Title: Rattus norvegicus Enoyl-[acyl-carrier-protein] reductase, mitochondrial (Mecr)

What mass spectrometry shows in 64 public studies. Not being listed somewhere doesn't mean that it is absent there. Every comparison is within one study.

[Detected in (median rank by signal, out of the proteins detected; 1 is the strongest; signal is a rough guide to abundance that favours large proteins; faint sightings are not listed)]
- heart ventricle  no. 540 of 2100 (1 study)
- right ventricle  no. 960 of 5300 (1 study)
- left ventricle  no. 1000 of 5400 (1 study)
- kidney tubules  no. 1100 of 5900 (1 study)
- heart left ventricle  no. 860 of 3300 (4 studies, 780 to 1400)
- liver  no. 1100 of 3300 (12 studies, middle half 940 to 1300)
- medial prefrontal cortex  no. 1400 of 4500 (1 study)
- heart  no. 990 of 2100 (13 studies, middle half 640 to 1100)
- kidney  no. 1400 of 4000 (6 studies, 1100 to 1700)
- frontal cortex  no. 1700 of 5800 (2 studies, 1400 to 2000)
- NR8383 cells  no. 1800 of 6000 (1 study)
- glomerulus  no. 1900 of 6200 (1 study)
- skeletal muscle  no. 1400 of 3400 (1 study)
- muscle  no. 960 of 1400 (1 study)
- primary hepatocytes  no. 1200 of 2200 (1 study)
- INS-1E cells  no. 2900 of 10000 (1 study)
- right atrium  no. 2200 of 5700 (1 study)
- INS-1 cells  no. 2100 of 5000 (1 study)
- left atrium  no. 2300 of 5600 (1 study)
- brain  no. 2400 of 5700 (2 studies, 1900 to 2900)
- cardiomyocytes  no. 2200 of 4700 (2 studies, 1500 to 2900)
- testis  no. 2100 of 4200 (2 studies, 1900 to 2200)
- spinal cord  no. 2600 of 6200 (3 studies, 1500 to 3500)
- hippocampus  no. 2400 of 4800 (5 studies, 2000 to 3000)
- cerebellar white matter  no. 2500 of 4900 (1 study)
- lateral septum  no. 2300 of 3800 (1 study)
- submandibular gland  no. 2600 of 4700 (1 study)
- atrial cardiomyocytes  no. 2500 of 4400 (1 study)
- thymus  no. 2400 of 3800 (1 study)
- neocortex  no. 2300 of 3300 (1 study)
- cerebellum molecular layer  no. 2800 of 5100 (1 study)
- bone marrow mesenchymal stromal cells  no. 3500 of 7300 (1 study)
- cerebral cortex  no. 2600 of 3900 (1 study)
- neurointermediate lobe of pituitary  no. 3700 of 7400 (2 studies, 3100 to 4200)
- cultured neuronal cells  no. 3400 of 6300 (1 study)
- medial amygdala  no. 2900 of 4500 (1 study)
- trigeminal ganglion  no. 3100 of 4800 (1 study)
- Sertoli cells  no. 3000 of 4400 (1 study)
- lung  no. 4700 of 7600 (2 studies, 3100 to 6300)

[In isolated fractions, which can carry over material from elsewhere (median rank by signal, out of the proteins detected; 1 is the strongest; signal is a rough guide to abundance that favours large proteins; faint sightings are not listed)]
- INS-1E cells, membranes  no. 1500 of 9300 (1 study)
- frontal cortex, synaptosomes  no. 1400 of 6700 (1 study)

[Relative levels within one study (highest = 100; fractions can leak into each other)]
- right ventricle 100, left ventricle 81, right atrium 20, left atrium 18
- liver 100, heart 82, kidney 51, skeletal muscle 35, down to lung 6
- kidney 100, skeletal muscle 57, testis 34, lung 22
- fractions of INS-1E cells: membranes 100, whole 44, nucleus 19

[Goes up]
- 3 days of differentiation vs undifferentiated myoblasts — membrane-enriched fraction of rat L6 myoblast cell line differentiated into myotubes — 1.6× (n=3)
- 7-day myotubes vs undifferentiated myoblasts — membrane-enriched fraction of rat L6 myoblast cell line differentiated into myotubes — 2× (n=3)

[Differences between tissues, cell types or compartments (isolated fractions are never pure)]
- membrane fraction vs total lysate — Rattus norvegicus INS-1E cells — 1.9× higher (n=3)
- nucleus vs total lysate — Rattus norvegicus INS-1E cells — 2.4× lower (n=3)
- kidney vs lung — Rattus norvegicus — 7.9× higher (n=8, technical repeats)
- tubules vs glomeruli, after ex vivo perifusion — Rattus norvegicus — 2.9× higher (n=3)
- left atrium vs left ventricle — heart tissue of rats — 4.2× lower (n=3)
- liver vs brain — Rattus norvegicus — 3.8× higher (n=8, technical repeats)
- lung vs kidney — Rattus norvegicus — 4.8× lower (n=4)
- right atrium vs right ventricle — heart tissue of rats — 4.4× lower (n=3)
- leg muscle vs kidney — Rattus norvegicus — 1.6× lower (n=4)
- testis vs liver, both fresh frozen — Rattus norvegicus — 2.2× lower (n=4)
- testis vs kidney — Rattus norvegicus — 2.9× lower (n=4)
- testis vs liver — Rattus norvegicus — 2.6× lower (n=3)